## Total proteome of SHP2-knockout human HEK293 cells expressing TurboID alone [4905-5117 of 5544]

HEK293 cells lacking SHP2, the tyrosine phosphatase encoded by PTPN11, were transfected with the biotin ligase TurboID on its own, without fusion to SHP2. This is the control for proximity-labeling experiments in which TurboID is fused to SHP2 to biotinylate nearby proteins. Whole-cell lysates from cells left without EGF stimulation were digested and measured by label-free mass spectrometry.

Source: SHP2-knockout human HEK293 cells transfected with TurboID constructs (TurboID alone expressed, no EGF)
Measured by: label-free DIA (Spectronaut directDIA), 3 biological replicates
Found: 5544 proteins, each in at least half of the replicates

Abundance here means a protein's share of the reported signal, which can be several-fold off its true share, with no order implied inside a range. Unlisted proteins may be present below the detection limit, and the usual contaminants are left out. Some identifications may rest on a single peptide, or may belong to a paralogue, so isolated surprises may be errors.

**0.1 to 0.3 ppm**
ABCB6; ABCB8; ABCF3; ABL1; ACTR5; ADI1; AIG1; AKT1; ALG14; APOOL; ARG1; ARMCX1; ARSL; ARVCF; ASF1B; ASXL2; ATP1B2; AURKAIP1; B4GALNT1; BAD; BCL10; BIRC6; BPGM; BRAT1; BUB1B.
BUD23; C22orf39; CAAP1; CASP8AP2; CCDC93; CCNL2; CCP110; CD320; CDC45; CDS1; CELF2; CHAC2; CHEK1; CHUK; COG6; COX18; COX5A; CTNNA2; CTSO; CUEDC2; CYP2J2; DDA1; DFFB; DMAC2L; DNAJC12.
DNMT3B; DSN1; DTX3L; EBAG9; EFR3A; EGFR; EHMT2; EIF4ENIF1; EML2; ESRRA; FAAP100; FAM8A1; FBXL20; FZD2; GATB; GBP1/GBP2; GPCPD1; GPRC5A; GTF2E1; GUF1; H3C1; HACD2; HDAC7; HEXIM2; HIRA.
HMGN5; IFIT1; INTS10; IRF2BPL; ITFG1; ITPRIP; JPT1; KANSL1; KATNAL1; KATNBL1; KIF18B; KLF16; KLRG2; KMT2A; LAMB1; LETMD1; LMBRD1; LMF1; LMTK2; LRRC8C; LSG1; MAPK12; MARK3; MBIP; MED19.
MFSD9; MKRN2; MMAA; MMP14; MT1F; MTFR1; MTHFR; MVB12B; MYLK; MYO1B; MYSM1; NAA30; NCDN; NCEH1; NDUFA1; NFKB2; NOL11; NUCB1; OBSL1; OSBPL2; PDCL; PGAM2; PHF12; PIBF1; PKLR.
PKNOX1; PLIN2; PNISR; POLR3F; POU3F3/POU3F4; PPP2R2D; PPP6R1; PRKACB; PRKD2/PRKD3; PRR11; PYGM; RAB11FIP5; RAB3IP; RAD54L2; RALGAPA2; RANBP10; RASA2; RBM4B; RDH10; RETREG2; RHBDF2; RNF169; RNF220; RNF31; RRP36.
RSAD2; RTN4; SAC3D1; SCAPER; SCRN2; SCRN3; SEC24D; SELENOM; SERPINB5; SFSWAP; SH3PXD2B; SHOC2; SKP2; SLBP; SLC12A6; SLC25A1; SLC25A44; SLC29A3; SLC5A6; SP100; SPAG5; SPAG9; SULF2; SUPT20H; SZT2.
TADA2B; TAF5L; TAF8; TANGO6; TAOK3; TBC1D2B; TFB1M; TIMM10B; TIMM9; TM7SF3; TMSB10; TOM1L1; TRIM41; TRPV2; TSPYL2; TSR3; TUBA4A; TUBGCP4; TYMP; UBAC1; UBR3; UGT8; ULBP3; ULK3; UNC119B.
USF2; WDR81; YIPF1; ZBTB17; ZDHHC18; ZFAND5; ZFP91; ZHX2; ZMAT2; ZNF316; ZNF624; ZNF770; ZWILCH.